Proteome of cultured adult mouse subventricular zone neural stem/progenitor cells (rows 1–238 of 8095)

Neural stem/progenitor cells were isolated from the subventricular zone of young adult female mice and expanded in culture. They were first grown as neurospheres in EGF and FGF-2, then in an N2-based medium with the same growth factors and heparin. Cells from several animals were pooled and collected over consecutive passages. These are the wild-type littermate controls for a reporter line in which the lipid droplet coat protein perilipin 2 carries a tdTomato tag.

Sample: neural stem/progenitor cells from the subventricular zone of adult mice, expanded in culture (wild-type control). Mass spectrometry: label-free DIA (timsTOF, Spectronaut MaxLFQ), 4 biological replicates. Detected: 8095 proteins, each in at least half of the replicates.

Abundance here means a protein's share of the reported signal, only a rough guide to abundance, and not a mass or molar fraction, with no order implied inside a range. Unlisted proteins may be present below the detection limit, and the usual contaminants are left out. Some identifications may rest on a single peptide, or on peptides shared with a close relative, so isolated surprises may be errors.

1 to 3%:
- Ckb Creatine kinase B-type
- Tubb4b Tubulin beta-4B chain
- Vim Vimentin

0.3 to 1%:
- Atp5f1a ATP synthase F(1) complex subunit alpha, mitochondrial
- Atp5f1b ATP synthase F(1) complex catalytic subunit beta, mitochondrial
- Cfl1 Cofilin-1
- Cltc Clathrin heavy chain 1
- Dync1h1 Cytoplasmic dynein 1 heavy chain 1
- Eef1a1 Elongation factor 1-alpha 1
- Eef2 Elongation factor 2
- Eno1 Alpha-enolase
- Fasn Fatty acid synthase
- H4c1 Histone H4
- Hnrnpk Heterogeneous nuclear ribonucleoprotein K
- Hnrnpu Heterogeneous nuclear ribonucleoprotein U
- Hsp90ab1 Heat shock protein HSP 90-beta
- Hspa8 Heat shock cognate 71 kDa protein
- Hspd1 60 kDa heat shock protein, mitochondrial
- Mdh2 Malate dehydrogenase, mitochondrial
- Ncl Nucleolin
- Nes Nestin
- Pdia3 Protein disulfide-isomerase A3
- Pkm Pyruvate kinase PKM
- Ppia Peptidyl-prolyl cis-trans isomerase A
- Slc25a5 ADP/ATP translocase 2
- Tuba1a Tubulin alpha-1A chain
- Tubb2a Tubulin beta-2A chain
- Vcp Transitional endoplasmic reticulum ATPase

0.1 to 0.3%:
- Acly ATP-citrate synthase
- Aco2 Aconitate hydratase, mitochondrial
- Actg1 Actin, cytoplasmic 2
- Actn4 Alpha-actinin-4
- Actr3 Actin-related protein 3
- Aldh1l1 Cytosolic 10-formyltetrahydrofolate dehydrogenase
- Aldoa Fructose-bisphosphate aldolase A
- Aldoc Fructose-bisphosphate aldolase C
- Anp32a Acidic leucine-rich nuclear phosphoprotein 32 family member A
- Cad Multifunctional protein CAD
- Calr Calreticulin
- Cand1 Cullin-associated NEDD8-dissociated protein 1
- Canx Calnexin
- Cct2 T-complex protein 1 subunit beta
- Cct3 T-complex protein 1 subunit gamma
- Cct5 T-complex protein 1 subunit epsilon
- Cct7 T-complex protein 1 subunit eta
- Cct8 T-complex protein 1 subunit theta
- Cs Citrate synthase, mitochondrial
- Dbi Acyl-CoA-binding protein
- Ddx1 ATP-dependent RNA helicase DDX1
- Ddx17 Probable ATP-dependent RNA helicase DDX17
- Ddx21 Nucleolar RNA helicase 2
- Ddx39b Spliceosome RNA helicase Ddx39b
- Ddx3x ATP-dependent RNA helicase DDX3X
- Ddx5 Probable ATP-dependent RNA helicase DDX5
- Dhx9 ATP-dependent RNA helicase A
- Dpysl2 Dihydropyrimidinase-related protein 2
- Eef1d Elongation factor 1-delta
- Eef1g Elongation factor 1-gamma
- Eif3a Eukaryotic translation initiation factor 3 subunit A
- Eif4a1 Eukaryotic initiation factor 4A-I
- Eprs1 Bifunctional glutamate/proline--tRNA ligase
- Fabp5 Fatty acid-binding protein 5
- Fabp7 Fatty acid-binding protein, brain
- Flna Filamin-A
- Flnb Filamin-B
- Fscn1 Fascin
- Gapdh Glyceraldehyde-3-phosphate dehydrogenase
- Gcn1 Stalled ribosome sensor GCN1
- Gdi2 Rab GDP dissociation inhibitor beta
- H1-3 Histone H1.3
- H2ax Histone H2AX
- H2bc9/H2bc4 Histone H2B type 1-H
- Hadha Trifunctional enzyme subunit alpha, mitochondrial
- Hadhb Trifunctional enzyme subunit beta, mitochondrial
- Hmgb1 High mobility group protein B1
- Hmgcs1 Hydroxymethylglutaryl-CoA synthase, cytoplasmic
- Hnrnpa1 Heterogeneous nuclear ribonucleoprotein A1
- Hnrnpa2b1 Heterogeneous nuclear ribonucleoproteins A2/B1
- Hnrnpa3 Heterogeneous nuclear ribonucleoprotein A3
- Hnrnpab Heterogeneous nuclear ribonucleoprotein A/B
- Hnrnph1 Heterogeneous nuclear ribonucleoprotein H
- Hnrnpl Heterogeneous nuclear ribonucleoprotein L
- Hnrnpm Heterogeneous nuclear ribonucleoprotein M
- Hsp90aa1 Heat shock protein HSP 90-alpha
- Hsp90b1 Endoplasmin
- Hspa4 Heat shock 70 kDa protein 4
- Hspa5 Endoplasmic reticulum chaperone BiP
- Hspa9 Stress-70 protein, mitochondrial
- Hspe1 10 kDa heat shock protein, mitochondrial
- Idh3a Isocitrate dehydrogenase [NAD] subunit alpha, mitochondrial
- Ipo5 Importin-5
- Kpnb1 Importin subunit beta-1
- Ldha L-lactate dehydrogenase A chain
- Lgals1 Galectin-1
- Lmnb1 Lamin-B1
- Matr3 Matrin-3
- Mdh1 Malate dehydrogenase, cytoplasmic
- Mif Macrophage migration inhibitory factor
- Msn Moesin
- Mthfd1 C-1-tetrahydrofolate synthase, cytoplasmic
- Mybbp1a Myb-binding protein 1A
- Myh10 Myosin-10
- Myh9 Myosin-9
- Nme2 Nucleoside diphosphate kinase B
- P4hb Protein disulfide-isomerase
- Pabpc1 Polyadenylate-binding protein 1
- Pcbp1 Poly(rC)-binding protein 1
- Pcbp2 Poly(rC)-binding protein 2
- Pcna Proliferating cell nuclear antigen
- Pebp1 Phosphatidylethanolamine-binding protein 1
- Pfn1 Profilin-1
- Pgam1 Phosphoglycerate mutase 1
- Pgk1 Phosphoglycerate kinase 1
- Phgdh D-3-phosphoglycerate dehydrogenase
- Ppib Peptidyl-prolyl cis-trans isomerase B
- Ppp2r1a Serine/threonine-protein phosphatase 2A 65 kDa regulatory subunit A alpha isoform
- Prdx1 Peroxiredoxin-1
- Prdx2 Peroxiredoxin-2
- Prdx6 Peroxiredoxin-6
- Prep Prolyl endopeptidase
- Psat1 Phosphoserine aminotransferase
- Rack1 Small ribosomal subunit protein RACK1
- Ran GTP-binding nuclear protein Ran
- Rdx Radixin
- Rpl12 Large ribosomal subunit protein uL11
- Rpl27a Large ribosomal subunit protein uL15
- Rpl3 Large ribosomal subunit protein uL3
- Rpl4 Large ribosomal subunit protein uL4
- Rpl6 Large ribosomal subunit protein eL6
- Rpl7 Large ribosomal subunit protein uL30
- Rpl7a Large ribosomal subunit protein eL8
- Rplp0 Large ribosomal subunit protein uL10
- Rplp2 Large ribosomal subunit protein P2
- Rpn1 Dolichyl-diphosphooligosaccharide--protein glycosyltransferase subunit 1
- Rps11 Small ribosomal subunit protein uS17
- Rps12 Small ribosomal subunit protein eS12
- Rps18 Small ribosomal subunit protein uS13
- Rps2 Small ribosomal subunit protein uS5
- Rps27a Ubiquitin-ribosomal protein eS31 fusion protein
- Rps28 Small ribosomal subunit protein eS28
- Rps3 Small ribosomal subunit protein uS3
- Rps3a Small ribosomal subunit protein eS1
- Rps4x Small ribosomal subunit protein eS4
- Rps8 Small ribosomal subunit protein eS8
- Rps9 Small ribosomal subunit protein uS4
- Rpsa Small ribosomal subunit protein uS2
- Septin9 Septin-9
- Serpinh1 Serpin H1
- Shmt2 Serine hydroxymethyltransferase, mitochondrial
- Slc25a4 ADP/ATP translocase 1
- Snd1 Staphylococcal nuclease domain-containing protein 1
- Snrnp200 U5 small nuclear ribonucleoprotein 200 kDa helicase
- Sptan1 Spectrin alpha chain, non-erythrocytic 1
- Sptbn1 Spectrin beta chain, non-erythrocytic 1
- Srsf1 Serine/arginine-rich splicing factor 1
- Stip1 Stress-induced-phosphoprotein 1
- Syncrip Heterogeneous nuclear ribonucleoprotein Q
- Tagln2 Transgelin-2
- Tcp1 T-complex protein 1 subunit alpha
- Tkt Transketolase
- Tln1 Talin-1
- Tpi1 Triosephosphate isomerase
- Trim28 Transcription intermediary factor 1-beta
- Txn Thioredoxin
- Uba1 Ubiquitin-like modifier-activating enzyme 1
- Uqcrc1 Cytochrome b-c1 complex subunit 1, mitochondrial
- Vars1 Valine--tRNA ligase
- Ywhae 14-3-3 protein epsilon
- Ywhaz 14-3-3 protein zeta/delta

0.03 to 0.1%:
- Aars1 Alanine--tRNA ligase, cytoplasmic
- Acaca Acetyl-CoA carboxylase 1
- Acadl Long-chain specific acyl-CoA dehydrogenase, mitochondrial
- Acot1 Acyl-coenzyme A thioesterase 1
- Acsbg1 Long-chain-fatty-acid--CoA ligase ACSBG1
- Ahcy Adenosylhomocysteinase
- Anp32b Acidic leucine-rich nuclear phosphoprotein 32 family member B
- Anxa6 Annexin A6
- Ap2b1 AP-2 complex subunit beta
- Arhgdia Rho GDP-dissociation inhibitor 1
- Atic Bifunctional purine biosynthesis protein ATIC
- Atp2a2 Sarcoplasmic/endoplasmic reticulum calcium ATPase 2
- Cbx3 Chromobox protein homolog 3
- Cct4 T-complex protein 1 subunit delta
- Cct6a T-complex protein 1 subunit zeta
- Cse1l Exportin-2
- Ddb1 DNA damage-binding protein 1
- Dnmt1 DNA (cytosine-5)-methyltransferase 1
- Dpysl3 Dihydropyrimidinase-related protein 3
- Eif3b Eukaryotic translation initiation factor 3 subunit B
- Eif3c Eukaryotic translation initiation factor 3 subunit C
- Fdps Farnesyl pyrophosphate synthase
- Fubp1 Far upstream element-binding protein 1
- Ganab Neutral alpha-glucosidase AB
- Glrx3 Glutaredoxin-3
- Gpi Glucose-6-phosphate isomerase
- H1-5 Histone H1.5
- Hip1 Huntingtin-interacting protein 1
- Hnrnpd Heterogeneous nuclear ribonucleoprotein D0
- Hnrnpf Heterogeneous nuclear ribonucleoprotein F
- Hsd17b4 Peroxisomal multifunctional enzyme type 2
- Iars1 Isoleucine--tRNA ligase, cytoplasmic
- Idh1 Isocitrate dehydrogenase [NADP] cytoplasmic
- Khsrp Far upstream element-binding protein 2
- Lrpprc Leucine-rich PPR motif-containing protein, mitochondrial
- Lrrc59 Leucine-rich repeat-containing protein 59
- Macf1 Microtubule-actin cross-linking factor 1, isoforms 1/2/3/4
- Macroh2a1 Core histone macro-H2A.1
- Mcm2 DNA replication licensing factor MCM2
- Mcm3 DNA replication licensing factor MCM3
- Mcm7 DNA replication licensing factor MCM7
- Myl6 Myosin light polypeptide 6
- Npepps Puromycin-sensitive aminopeptidase
- Paics Bifunctional phosphoribosylaminoimidazole carboxylase/phosphoribosylaminoimidazole succinocarboxamide synthetase
- Pdia6 Protein disulfide-isomerase A6
- Pgd 6-phosphogluconate dehydrogenase, decarboxylating
- Ppp2ca Serine/threonine-protein phosphatase 2A catalytic subunit alpha isoform
- Prpf8 Pre-mRNA-processing-splicing factor 8
- Psmc3 26S proteasome regulatory subunit 6A
- Rab7a Ras-related protein Rab-7a
- Rars1 Arginine--tRNA ligase, cytoplasmic
- Rpl13 Large ribosomal subunit protein eL13
- Rpl15 Large ribosomal subunit protein eL15
- Rpl23a Large ribosomal subunit protein uL23
- Rpl9 Large ribosomal subunit protein uL6
- Rps19 Small ribosomal subunit protein eS19
- Rps25 Small ribosomal subunit protein eS25
- Rps6 Small ribosomal subunit protein eS6
- Rrbp1 Ribosome-binding protein 1
- Sdha Succinate dehydrogenase [ubiquinone] flavoprotein subunit, mitochondrial
- Septin2 Septin-2
- Sfpq Splicing factor, proline- and glutamine-rich
- Tmpo Lamina-associated polypeptide 2, isoforms alpha/zeta
- Tnc Tenascin
- Top2a DNA topoisomerase 2-alpha
- Top2b DNA topoisomerase 2-beta
- Ube2n Ubiquitin-conjugating enzyme E2 N
- Vdac2 Non-selective voltage-gated ion channel VDAC2
- Ywhaq 14-3-3 protein theta

Vimentin is among the most abundant proteins, and nestin, another intermediate filament typical of neural progenitors, is also high. Creatine kinase B ranks first. The lipogenic enzymes fatty acid synthase and ATP-citrate synthase are prominent, in line with the active lipid metabolism of these cells. Aldh1l1, often used as an astrocyte marker and also expressed by adult neural stem cells, is abundant, and the cell-cycle kinase Cdk1 is detected, consistent with proliferating cultures. Values are each protein's percentage share of the total signal. The four replicates are consecutive passages of cells pooled from three mice, so they are repeats from few individuals and not independent animals.